== Ligand-dependent corepressor (LCOR), Homo sapiens ==

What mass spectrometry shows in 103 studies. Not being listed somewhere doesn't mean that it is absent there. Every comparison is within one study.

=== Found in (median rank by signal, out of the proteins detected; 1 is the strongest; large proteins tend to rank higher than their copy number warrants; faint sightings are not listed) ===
- SW1463 cells	no. 1400 of 8600 (1 study)
- SCC13 cells	no. 1400 of 4400 (1 study)
- stem cell-derived cerebral organoids	no. 1600 of 5600 (1 study)
- NALM-6 cells	no. 2300 of 8100 (1 study)
- KBM-7 cells	no. 2300 of 7500 (1 study)
- RC-K8 cells	no. 2500 of 7800 (1 study)
- K029A cells	no. 2300 of 6300 (1 study)
- LM2 cells	no. 2600 of 7400 (1 study)
- NCI-H929 cells	no. 2800 of 8500 (1 study)
- JJN-3 cells	no. 3000 of 8400 (1 study)
- D283 Med cells	no. 3200 of 9600 (1 study)
- SEM cells	no. 3200 of 8100 (1 study)
- SCaBER cells	no. 2600 of 5400 (1 study)
- HEK293T cells	no. 3200 of 7600 (5 studies, 2400 to 5500)
- T-ALL cells	no. 3200 of 7500 (1 study)
- OCI-Ly1 cells	no. 3500 of 7900 (1 study)
- KM12 cells	no. 3400 of 6700 (1 study)
- induced neurons	no. 3800 of 7800 (2 studies, 2300 to 5200)
- MCF7 cells	no. 3800 of 8200 (2 studies, 3800 to 3900)
- 22Rv1 cells	no. 3700 of 7300 (1 study)
- HaCaT cells	no. 3500 of 6600 (1 study)
- AML cells	no. 3500 of 6000 (1 study)
- HaCaT cells (Homo sapiens with Human alphaherpesvirus 1)	no. 3700 of 6600 (1 study)
- HAP1 cells	no. 3900 of 7200 (2 studies, 3800 to 4000)
- colon goblet cells	no. 3800 of 6800 (1 study)
- HFFF-TERT fibroblasts (Homo sapiens with Human betaherpesvirus 5)	no. 4200 of 7800 (1 study)
- induced pluripotent stem cells	no. 4200 of 8000 (2 studies, 4200 to 4300)
- HT-29 cells	no. 3900 of 6800 (1 study)
- MDA-MB-231 cells	no. 3900 of 6600 (3 studies, 3200 to 6200)
- HEK293 cells	no. 4000 of 7100 (5 studies, 3200 to 5800)
- U937 cells	no. 3400 of 4900 (1 study)
- neurons	no. 3700 of 5800 (1 study)
- mesenchymal stem cells	no. 4000 of 6900 (2 studies, 3800 to 4200)
- SUM159PT cells	no. 4100 of 7200 (1 study)
- MIA PaCa-2 cells	no. 4200 of 7000 (3 studies, 2700 to 4400)
- iPSC-derived neuronal cells	no. 4400 of 7600 (1 study)
- IMR-90 cells	no. 4400 of 7500 (1 study)
- iPSC-derived neurons	no. 4600 of 8100 (3 studies, 3400 to 4700)
- HT-1080 cells	no. 4800 of 8900 (1 study)
- iPSC-derived cardiac cells	no. 4200 of 6800 (1 study)
- HepG2 cells	no. 4500 of 7700 (2 studies, 3800 to 5300)
- cerebral organoids	no. 4500 of 7200 (2 studies, 3900 to 5100)
- MAST109 cells	no. 5000 of 8700 (1 study)
- LS180 cells	no. 5600 of 11000 (1 study)
- A549 cells	no. 5000 of 8600 (2 studies, 4200 to 5800)
- A375 cells	no. 5200 of 9000 (1 study)
- CD34+ hematopoietic stem/progenitor cells	no. 4600 of 7000 (1 study)
- MM.1S cells	no. 5100 of 8300 (1 study)
- MDA-MB-468 cells	no. 4600 of 6700 (1 study)
- HCT116 cells	no. 5100 of 8100 (6 studies, 4100 to 6700)
- TT cells	no. 5200 of 8100 (1 study)
- fibroblasts	no. 5000 of 7300 (1 study)
- LS1034 cells	no. 5200 of 7900 (1 study)
- prostate cancer cells	no. 5800 of 9600 (1 study)
- SH-SY5Y cells	no. 5600 of 9000 (2 studies, 5300 to 5900)
- BT-549 cells	no. 5100 of 7500 (1 study)
- colon organoids	no. 5100 of 7400 (1 study)
- HMC3 cells	no. 5400 of 8200 (1 study)
- KCNR cells	no. 5600 of 8700 (1 study)
- Mast97 cells	no. 5600 of 8700 (1 study)
- Merkel cell carcinoma xenograft tumor (Homo sapiens with Mus musculus)	no. 6400 of 11000 (1 study)
- iPSC-derived neural cells	no. 5700 of 8300 (1 study)
- SK-MEL-28 cells	no. 7200 of 11000 (1 study)

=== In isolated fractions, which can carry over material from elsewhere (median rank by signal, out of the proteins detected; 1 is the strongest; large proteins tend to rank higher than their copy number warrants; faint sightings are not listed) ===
- Huh7 cells, nucleus	no. 450 of 4200 (1 study)

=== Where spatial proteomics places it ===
- nucleus	NCI-H1568 cells, NCI-H1975 cells, NCI-H2009 cells, NCI-H727 cells, HEK293 cells
- nucleus, including speckles	HCC827 cells, MCF7 cells, U251 cells

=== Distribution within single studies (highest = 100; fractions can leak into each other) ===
- CAL-51 cells 100, HCC1419 cells 75, MCF7 cells 71, SUM149PT cells 67, down to HCC38 cells 42
- SUM185PE cells 100, HCC1599 cells 30, MDA-MB-231 cells 27, MDA-MB-468 cells 25, down to BT-549 cells 19

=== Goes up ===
- IFN-beta deltaS13 10x vs mock, in human A549 lung epithelial cells carrying an ISG15-promoter Renilla reporter (AIR cells): 1.7× (n=3)
- cPDS vs untreated, in human HEK293T cells: 1.7× (n=5)
- narciclasine (24 h) vs DMSO, in human HMC3 microglial cells: 1.7× (n=3)
- 50 µM mitragynine (24 h) vs DMSO vehicle, in human HT-29 colorectal adenocarcinoma cells: 2.6× (n=5)
- Ngn2-induced neurons (18 days) vs hiPSCs, in human hiPSC-derived Ngn2-induced neurons vs human hiPSCs: quantified only in iN neurons (n=2)
- day 1 vs day 0 of neuronal differentiation, in H9 human embryonic stem cells differentiating into induced neurons by NGN2 induction: 1.6× (n=2)
- day 2 vs day 0 of neuronal differentiation, in H9 human embryonic stem cells differentiating into induced neurons by NGN2 induction: 2.2× (n=2)
- day 4 vs day 0 of neuronal differentiation, in H9 human embryonic stem cells differentiating into induced neurons by NGN2 induction: 5.2× (n=2)
- day 6 vs day 0 of neuronal differentiation, in H9 human embryonic stem cells differentiating into induced neurons by NGN2 induction: 10× (n=2); this study has 3 more such comparisons
- iPSC 201B7 vs parental dermal fibroblasts, in human induced pluripotent stem cells 201B7 vs human dermal fibroblasts HDF1388 in culture: 2× (n=3)
- day 3 of neuronal differentiation vs undifferentiated iPSCs, in human KOLF2.1J iPSCs differentiated into neurons in culture: 1.6× (n=5)
- day 7 of neuronal differentiation vs undifferentiated iPSCs, in human KOLF2.1J iPSCs differentiated into neurons in culture: 8.4× (n=5)
- day 10 of neuronal differentiation vs undifferentiated iPSCs, in human KOLF2.1J iPSCs differentiated into neurons in culture: 7.4× (n=5)
- day 28 of neuronal differentiation vs undifferentiated iPSCs, in human KOLF2.1J iPSCs differentiated into neurons in culture: 2.9× (n=5)
- day 5 vs day 3 of doxycycline-induced NGN3 differentiation, in human NGN3-inducible iPSC-derived neurons (NGN3m line) differentiated in culture: quantified only in Day 5 (n=3)
- day 7 of differentiation vs day 0 iPSCs, in human Ff-I01 iPSCs differentiated into hepatocyte-like cells in 2D culture: 1.7× (n=3)
- day 9 of differentiation vs day 0 iPSCs, in human Ff-I01 iPSCs differentiated into hepatocyte-like cells in 2D culture: 1.4× (n=3)
- large cell neuroendocrine carcinoma vs adenocarcinoma, in early-stage non-small cell lung cancer tumours: 1.3× (n=10)
- JNJ-64619178 plus indisulam (96 h) vs DMSO, in human PSN1 pancreatic cancer cells: 1.6× (n=8)

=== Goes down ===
- EBV infection (4 days) vs uninfected, in primary B cells isolated from human peripheral blood and cultured: 2× (n=3)
- EBV infection (7 days) vs uninfected, in primary B cells isolated from human peripheral blood and cultured: 2.4× (n=3)
- EBV infection (14 days) vs uninfected, in primary B cells isolated from human peripheral blood and cultured: 2.7× (n=3)
- EBV infection (28 days) vs uninfected, in primary B cells isolated from human peripheral blood and cultured: 2.7× (n=3)
- cortical organoids (IDMA medium) vs undifferentiated iPSCs, in 10-week cortical organoids differentiated from human induced pluripotent stem cells vs human induced pluripotent stem cells (UCLiOO017-A-1 line): quantified only in iPSC (n=3)
- auxin-induced UPF1 depletion (24 h) vs DMSO, in human HCT116 cells with auxin-inducible degron-tagged UPF1: 1.5× (n=4)
- replicative senescent vs proliferative, in NP-40-insoluble fraction of human IMR90 lung fibroblasts: 1.6× (n=4)
- serum starvation (0.01% FBS, 1 day) vs complete medium, in proliferative early-passage human IMR90 lung fibroblasts: 1.9× (n=3)
- H1N1 (MOI 5, 48 h) vs mock infection, in human iPSC-derived (KOLF2.1J) neurons differentiated for 21 days: 1.8× (n=3)
- H1N1 (MOI 5, 5 days) vs mock infection, in human iPSC-derived (KOLF2.1J) neurons differentiated for 21 days: 2.3× (n=3)
- HSV-1 (MOI 0.1, 5 days) vs mock infection, in human iPSC-derived (KOLF2.1J) neurons differentiated for 21 days: 1.6× (n=3)
- CD44 siRNA knockdown vs control, in human MDA-MB-231 breast cancer cells: 1.3× (n=3)
- palbociclib (7 days) vs DMSO, in serum-containing medium, in human MDA-MB-231 breast cancer cells: 1.4× (n=2)
- palbociclib (7 days) vs DMSO, serum-free medium for the last 24 h, in human MDA-MB-231 breast cancer cells: 1.4× (n=3)
- day 120 vs day 40 in hSYN1::dTomato+ neurons, in hSYN1::dTomato-positive cells FACS-sorted from telencephalic organoids grown from human H9 dual reporter stem cells: 2.7× (n=3)
- RMC-7977 (168 h) vs DMSO, in human PANC-1 pancreatic cancer cells: 1.5× (n=3)

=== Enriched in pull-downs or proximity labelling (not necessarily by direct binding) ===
- EZH2 ProtA-TurboID vs IgG control, after DMSO, in human NCI-H69 small cell lung cancer cells: 9.8× (n=3)
- anti-KMT9α pull-down vs rabbit IgG, in anti-rabbit IgG and antibody pull-downs from human PC-3M prostate cancer cells: quantified only in KMT9α IP (n=3)
- SUMO2/3 pull-down vs IgG control pull-down, vehicle-treated, in RIME chromatin pull-downs from human VCaP cells: quantified only in SUMO DMSO vehicle (n=3)

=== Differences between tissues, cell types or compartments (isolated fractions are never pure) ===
- nucleus vs cytosol, resting cells, in Homo sapiens CD4+ T cells: 6× higher (n=3)
- nucleus vs cytoplasm in mock-infected cells, in Homo sapiens cultured cells: quantified only in mock nucleus (n=4)
- nucleus vs whole cell input, in human neural stem cells: 5.2× higher (n=4)

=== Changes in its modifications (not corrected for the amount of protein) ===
- S249 phosphorylation (Q96JN0): cisplatin for 24 h vs untreated, V5 control cells, in human OVCAR5 ovarian cancer cells: 1.9× lower (n=4)
- S249 phosphorylation (Q96JN0): cisplatin for 24 h vs untreated, V5-CT45 cells, in human OVCAR5 ovarian cancer cells: 3.1× lower (n=4)
- S37 phosphorylation (Q96JN0): USP7 inhibitor (2 h) vs untreated, in human retinal pigment epithelial cells: 1.3× higher (n=3)
- S37 phosphorylation (Q96JN0): USP7 inhibitor (4 h) vs untreated, in human retinal pigment epithelial cells: 1.6× higher (n=2)
- S426 phosphorylation (Q96JN0): DYRK1B-SFB overexpression (doxycycline, 36 h) vs DYRK1B control line, in human RPE1 epithelial cells: 1.4× higher (n=2)
- T44 phosphorylation (Q96JN0): 10% serum (10 min) vs untreated, in human cardiac myocytes (HCM) in culture: 20× higher (n=4)